Title: Homo sapiens GPRIN1, G protein-regulated inducer of neurite outgrowth 1 (entries 1 to 216 of 432)

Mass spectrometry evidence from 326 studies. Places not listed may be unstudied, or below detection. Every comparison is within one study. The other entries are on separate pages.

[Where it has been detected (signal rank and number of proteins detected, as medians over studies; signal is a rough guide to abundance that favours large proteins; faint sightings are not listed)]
- iPSC-derived neural cells; no. 200 of 8300 (1 study)
- iPSC-derived neuronal cells; no. 210 of 7600 (1 study)
- hippocampal graft (Homo sapiens with Mus musculus); no. 420 of 7600 (1 study)
- pancreatic neuroendocrine neoplasm; no. 550 of 7000 (1 study)
- prefrontal cortex; no. 490 of 5100 (2 studies, 460 to 520)
- premotor cortex; no. 450 of 3700 (1 study)
- entorhinal cortex; no. 540 of 4800 (1 study)
- MAST109 cells; no. 730 of 8700 (1 study)
- KCNR cells; no. 750 of 8700 (1 study)
- dorsolateral prefrontal cortex; no. 460 of 2800 (1 study)
- motor cortex; no. 500 of 3000 (1 study)
- midbrain organoids; no. 590 of 4400 (2 studies, 360 to 830)
- RC-K8 cells; no. 830 of 7800 (1 study)
- perirhinal cortex; no. 670 of 4900 (1 study)
- hippocampus; no. 630 of 4100 (4 studies, 410 to 1000)
- CA1 region of hippocampus; no. 720 of 5300 (1 study)
- Mast97 cells; no. 980 of 8700 (1 study)
- Merkel cell carcinoma xenograft tumor (Homo sapiens with Mus musculus); no. 1100 of 11000 (1 study)
- OVCAR-8 cells; no. 950 of 6600 (1 study)
- cortical organoids; no. 860 of 4900 (3 studies, 500 to 2500)
- induced neurons; no. 1100 of 5900 (5 studies, 400 to 4000)
- pluripotent stem cell-derived neurons; no. 890 of 4100 (1 study)
- soleus muscle; no. 1100 of 5800 (1 study)
- cerebral cortex; no. 1100 of 5500 (5 studies, 310 to 2700)
- hCMEC/D3 cells; no. 840 of 3200 (1 study)
- SH-SY5Y cells; no. 1300 of 7300 (14 studies, middle half 880 to 2300)
- TT cells; no. 1400 of 8100 (1 study)
- white matter; no. 1000 of 4100 (2 studies, 630 to 1400)
- OCI-Ly1 cells; no. 1500 of 7900 (1 study)
- K029A cells; no. 1300 of 6600 (1 study)
- olfactory bulb; no. 920 of 3000 (2 studies, 900 to 940)
- IMR-32 cells; no. 950 of 3200 (1 study)
- iPSC-derived dopaminergic neurons; no. 1600 of 8800 (1 study)
- temporal cortex; no. 1300 of 4800 (2 studies, 1200 to 1400)
- NB1 cells; no. 1800 of 8300 (2 studies, 220 to 3400)
- NCI-H929 cells; no. 1900 of 8500 (1 study)
- temporal lobe; no. 1200 of 3800 (1 study)
- HK-2 cells (Homo sapiens with Severe acute respiratory syndrome coronavirus 2); no. 1300 of 4300 (1 study)
- SK-N-BE(2) cells (Homo sapiens with Human alphaherpesvirus 3); no. 1600 of 5600 (1 study)
- SK-N-BE(2) cells; no. 1700 of 6600 (2 studies, 1200 to 2200)
- medulloblastoma tumor; no. 1900 of 8300 (1 study)
- iPSC-derived midbrain dopaminergic neurons; no. 1800 of 6800 (2 studies, 1200 to 2300)
- medulloblastoma; no. 1900 of 7700 (2 studies, 1900 to 2000)
- JJN-3 cells; no. 2000 of 8400 (1 study)
- MIA PaCa-2 cells; no. 1800 of 6100 (4 studies, 1100 to 3500)
- cerebellar cortex; no. 870 of 1500 (1 study)
- kidney tubular epithelial cells; no. 2200 of 9200 (1 study)
- renal proximal tubular epithelial cells (Homo sapiens with BK polyomavirus); no. 2000 of 7500 (1 study)
- NBL-S cells; no. 1500 of 3900 (1 study)
- MDA-MB-468 cells; no. 2200 of 8800 (2 studies, 2200 to 2300)
- frontal cortex; no. 1500 of 3700 (5 studies, 640 to 2100)
- BT-20 cells; no. 2300 of 8100 (1 study)
- HMC3 cells; no. 2300 of 8100 (2 studies, 2000 to 2700)
- renal proximal tubular epithelial cells; no. 2200 of 7500 (1 study)
- COR-L24 cells; no. 2400 of 8500 (1 study)
- iPSC-derived neurons; no. 2200 of 6900 (5 studies, 700 to 3800)
- BT-549 cells; no. 2200 of 7200 (2 studies, 610 to 3800)
- cerebral organoids; no. 2100 of 6500 (6 studies, 1100 to 4000)
- RCC4 cells; no. 2100 of 6300 (1 study)
- HAP1 cells; no. 2300 of 7100 (3 studies, 600 to 6400)
- Ewing sarcoma cells; no. 2300 of 7300 (1 study)
- brain; no. 1800 of 4500 (4 studies, 1500 to 2600)
- CHME3 cells; no. 1700 of 3800 (1 study)
- cerebellum; no. 1700 of 3700 (5 studies, 1400 to 2300)
- 293T cells (Homo sapiens with Severe acute respiratory syndrome coronavirus 2); no. 2400 of 7600 (1 study)
- D283 Med cells; no. 2800 of 9600 (1 study)
- 293T cells; no. 2500 of 7600 (1 study)
- iPSC-derived cortical neurons; no. 2200 of 5500 (2 studies, 520 to 3800)
- cortical neurons; no. 1400 of 2200 (1 study)
- A673 cells; no. 2400 of 6300 (1 study)
- bladder cancer cell lines; no. 2100 of 4900 (1 study)
- foreskin fibroblasts; no. 2900 of 9000 (1 study)
- WaGa cells (Homo sapiens with Merkel cell polyomavirus); no. 2000 of 4200 (1 study)
- mesenchymal stem cells; no. 2600 of 6900 (2 studies, 2300 to 2800)
- KYSE-270 cells; no. 2900 of 8300 (1 study)
- GSC456 glioblastoma stem cells; no. 2600 of 7000 (1 study)
- middle temporal gyrus; no. 1800 of 3200 (1 study)
- SW1990 cells; no. 2700 of 7000 (1 study)
- 22Rv1 cells; no. 2600 of 6100 (2 studies, 2300 to 2800)
- pancreatic islets; no. 2400 of 5200 (2 studies, 1300 to 3500)
- Panc 10.05 cells; no. 2500 of 5500 (1 study)
- RKO cells; no. 2900 of 7100 (2 studies, 1400 to 4400)
- mammary epithelial and breast cancer cell lines; no. 2200 of 4300 (1 study)
- dentate gyrus; no. 2400 of 4900 (1 study)
- U2OS cells; no. 3000 of 7600 (5 studies, 2200 to 5300)
- anus; no. 1800 of 2600 (1 study)
- 1321N1 cells; no. 3600 of 11000 (1 study)
- glioblastoma tumor; no. 2000 of 3100 (1 study)
- pheochromocytoma cells; no. 2100 of 3600 (1 study)
- Huh7 cells (Homo sapiens with Severe acute respiratory syndrome coronavirus 2); no. 3100 of 7600 (1 study)
- embryonic stem cells; no. 3400 of 9000 (1 study)
- SW620 cells; no. 3200 of 7900 (1 study)
- SK-N-SH cells; no. 2100 of 3300 (1 study)
- fibroblasts (Homo sapiens with Murine respirovirus); no. 3100 of 7300 (1 study)
- SW480 cells; no. 3200 of 7900 (3 studies, 1200 to 3500)
- neuroblastoma cells; no. 2300 of 3800 (1 study)
- PeTa cells; no. 2200 of 3700 (1 study)
- occipital cortex; no. 2300 of 3800 (1 study)
- telencephalic organoids; no. 2800 of 5900 (1 study)
- SK-MEL-28 cells; no. 3900 of 11000 (1 study)
- A375 cells; no. 3400 of 7900 (2 studies, 3300 to 3500)
- brain organoids (Homo sapiens with Oropouche virus); no. 2800 of 5200 (1 study)
- HaCaT cells; no. 2900 of 5800 (1 study)
- NALM-6 cells; no. 3500 of 8100 (1 study)
- SK-OV-3 cells; no. 2400 of 3900 (1 study)
- MKL-1 cells (Homo sapiens with Merkel cell polyomavirus); no. 2400 of 3900 (1 study)
- sensorimotor cortex; no. 2200 of 3200 (1 study)
- parietal cortex; no. 2400 of 3700 (1 study)
- HaCaT cells (Homo sapiens with Human alphaherpesvirus 1); no. 3000 of 5800 (1 study)
- proximal tubular epithelial cells; no. 3200 of 6400 (1 study)
- HEK293T cells; no. 3200 of 6300 (13 studies, middle half 2100 to 4400)
- HCT116 cells; no. 3700 of 8100 (8 studies, middle half 2800 to 4300)
- LS180 cells; no. 4300 of 11000 (1 study)
- DAOY cells; no. 3500 of 7000 (1 study)
- T24 cells; no. 3700 of 7700 (2 studies, 3000 to 4300)
- iPSC-derived astrocytes (Homo sapiens with JC polyomavirus); no. 3700 of 7600 (1 study)
- MM.1S cells; no. 3900 of 8300 (1 study)
- A1847 cells; no. 2800 of 4400 (1 study)
- LX-2 cells; no. 3700 of 7300 (2 studies, 3600 to 3700)
- SK-N-SH cells (Homo sapiens with Severe acute respiratory syndrome coronavirus 2); no. 3000 of 4600 (1 study)
- MCF7 and T47D cells; no. 3800 of 7400 (1 study)
- Flp-In T-REx 293 cells; no. 4000 of 8300 (1 study)
- T-REx-293 cells; no. 4200 of 8900 (1 study)
- giant cell tumor of bone cells; no. 3700 of 7000 (1 study)
- Ishikawa cells; no. 3700 of 6800 (1 study)
- embryoid bodies; no. 4300 of 9500 (1 study)
- BE(2)-C cells; no. 3800 of 7400 (1 study)
- MCF-7 cells; no. 4100 of 8300 (5 studies, 2800 to 5900)
- WM239A cells; no. 3800 of 7200 (1 study)
- K562 cells; no. 3900 of 7500 (4 studies, 3400 to 4900)
- fibroblasts (Homo sapiens with Human betaherpesvirus 5); no. 3800 of 6900 (1 study)
- glioblastoma cells; no. 3800 of 6800 (2 studies, 3200 to 4300)
- low-grade serous ovarian carcinoma cell lines; no. 3400 of 5500 (1 study)
- ERα-CALUX cells; no. 3100 of 4700 (1 study)
- SK-MEL-239 cells; no. 3100 of 4700 (1 study)
- induced pluripotent stem cells; no. 4100 of 7900 (5 studies, 2500 to 5800)
- neural progenitor cells; no. 4000 of 7300 (3 studies, 1500 to 4300)
- mesangial cells; no. 3900 of 6800 (1 study)
- NCI-H2030 cells; no. 3700 of 6200 (1 study)
- prostate cancer cells; no. 4300 of 8400 (2 studies, 3000 to 5600)
- PANC-1 cells; no. 4100 of 7200 (2 studies, 3900 to 4300)
- HUVEC-CS cells; no. 3700 of 5900 (1 study)
- H1299 cells; no. 4200 of 7500 (2 studies, 3500 to 4900)
- SaOS-2 cells; no. 3600 of 5400 (2 studies, 2500 to 4600)
- A-498 cells; no. 4200 of 7400 (1 study)
- HFFF-TERT fibroblasts (Homo sapiens with Human betaherpesvirus 5); no. 4300 of 7800 (1 study)
- MEL202 R625G-DEG cells; no. 4300 of 7900 (1 study)
- fibroblasts; no. 4200 of 7500 (2 studies, 3100 to 5300)
- MDA-MB-231 cells; no. 4100 of 6700 (2 studies, 3800 to 4300)
- HFFF-TERT fibroblasts (Homo sapiens with human cytomegalovirus); no. 4300 of 7300 (1 study)
- HT-1080 cells; no. 4700 of 8900 (1 study)
- colon cancer cells; no. 3900 of 6100 (1 study)
- A549-ACE2 cells; no. 4100 of 6300 (1 study)
- hTERT RPE-1 cells; no. 4300 of 7100 (1 study)
- VL-17A cells; no. 4000 of 6100 (1 study)
- HEK293 cells; no. 4500 of 7400 (6 studies, 3300 to 5800)
- lymphoma cell lines; no. 5000 of 9100 (1 study)
- NCI-H660 cells; no. 5100 of 9500 (1 study)
- SNU-C5 cells; no. 4700 of 8000 (1 study)
- SEM cells; no. 4800 of 8100 (1 study)
- SNU-C5 cells (Homo sapiens with Escherichia coli); no. 5100 of 9100 (1 study)
- A549-ACE2 cells (Homo sapiens with Severe acute respiratory syndrome coronavirus 2); no. 4200 of 6300 (1 study)
- THP-1 macrophages; no. 4500 of 7100 (1 study)
- MRC-5 cells; no. 4100 of 5900 (1 study)
- PC-3 cells; no. 4700 of 7600 (3 studies, 3200 to 6000)
- SKOV3-IP1 cells; no. 4300 of 6300 (1 study)
- dermal microvascular endothelial cells; no. 4400 of 6700 (2 studies, 4300 to 4600)
- N/TERT-1 keratinocytes; no. 4500 of 6900 (1 study)
- IMR-90 cells; no. 4900 of 8100 (1 study)
- 1BR3-hTERT cells; no. 4600 of 7400 (1 study)
- osteosarcoma cells; no. 4600 of 7100 (1 study)
- LPS141 cells; no. 4500 of 6600 (1 study)
- SK-MEL-147 cells; no. 5000 of 8000 (1 study)
- TIG-3 cells; no. 4600 of 6700 (1 study)
- bone marrow mesenchymal stem cells; no. 4700 of 7100 (1 study)
- THP-1 macrophages (Homo sapiens with Vaccinia virus); no. 4800 of 7200 (1 study)
- Huh7 cells; no. 4900 of 7500 (4 studies, 3200 to 5300)
- Jurkat cells; no. 5000 of 7700 (1 study)
- LM2 cells; no. 5000 of 7400 (1 study)
- retinal pigment epithelium; no. 4900 of 7100 (1 study)
- Flp-In 293 cells; no. 5100 of 7700 (1 study)
- lung; no. 5500 of 8800 (1 study)
- urothelial cells (Homo sapiens with BK polyomavirus); no. 5200 of 7500 (1 study)
- cultured cancer cells; no. 5700 of 8300 (1 study)
- ARPE-19 cells; no. 5700 of 8300 (1 study)
- HEK293 Flp-In cells; no. 5900 of 8400 (1 study)

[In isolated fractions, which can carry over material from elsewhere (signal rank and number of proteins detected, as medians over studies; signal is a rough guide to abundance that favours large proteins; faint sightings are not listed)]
- hippocampus, lysis buffer extract; no. 86 of 4300 (1 study)
- hippocampus, RIPA buffer extract; no. 150 of 4200 (1 study)
- retina, RIPA buffer extract; no. 180 of 4600 (1 study)
- cerebral cortex, synaptoneurosomes; no. 290 of 5400 (1 study)
- SH-SY5Y cells, mitochondria; no. 230 of 3000 (1 study)
- frontal cortex, sarkosyl-insoluble fraction; no. 150 of 720 (1 study)
- retina, lysis buffer extract; no. 380 of 4400 (1 study)
- hippocampus, extracellular vesicles; no. 170 of 870 (1 study)
- PC-3 cells, membranes; no. 560 of 4600 (1 study)
- HBEC34-KT cells, culture medium; no. 640 of 5000 (1 study)
- iPSC-derived motor neurons, synaptosomes; no. 520 of 3300 (1 study)
- neuroblastoma xenograft, plasma membrane; no. 600 of 4300 (1 study)
- NCI-H358 cells in decellularized lung scaffold, extracellular matrix extract (Homo sapiens with Rattus norvegicus); no. 520 of 3000 (1 study)
- NBL-S cells, plasma membrane; no. 700 of 4800 (1 study)
- white matter, extracellular vesicles; no. 730 of 3500 (1 study)
- Kelly cells, plasma membrane; no. 860 of 3400 (1 study)
- NLF cells, plasma membrane; no. 1000 of 4300 (1 study)
- cerebral cortex, microvessels; no. 1200 of 6100 (1 study)
- angular gyrus, sarkosyl-insoluble fraction; no. 1600 of 7500 (1 study)
- A549 cells, early endosomes (Homo sapiens with Influenza A virus); no. 1900 of 7400 (1 study)
- fibroblasts, organelles; no. 2000 of 6700 (1 study)
- glioblastoma cells, mitochondria-associated membranes; no. 2100 of 7500 (1 study)
- fibroblasts, organelles (Homo sapiens with Murine respirovirus); no. 2000 of 6700 (1 study)
- A549 cells, late endosomes (Homo sapiens with Influenza A virus); no. 2200 of 7200 (1 study)

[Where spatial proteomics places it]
- plasma membrane; U2OS cells, Flp-In 293 cells, HEK293 cells, THP-1 cells, iNeurons, CFBE41o- cells, A549 cells

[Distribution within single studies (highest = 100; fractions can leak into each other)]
- autonomic ganglia cancer cell lines 100, ovary cancer cell lines 86, biliary tract cancer cell lines 83, central nervous system cancer cell lines 83, down to stomach cancer cell lines 30
- BT-549 cells 100, HCC1187 cells 76, HCC70 cells 65, HCC1937 cells 63, down to SK-BR-3 cells 31
- MDA-MB-157 cells 100, HCC1143 cells 69, HCC38 cells 58, SUM149PT cells 55, down to HCC1419 cells 29
- BT-549 cells 100, MDA-MB-468 cells 74, HCC1937 cells 56, SUM185PE cells 38, down to MDA-MB-231 cells 26
- RKO cells 100, induced pluripotent stem cells 55, HT-29 cells 22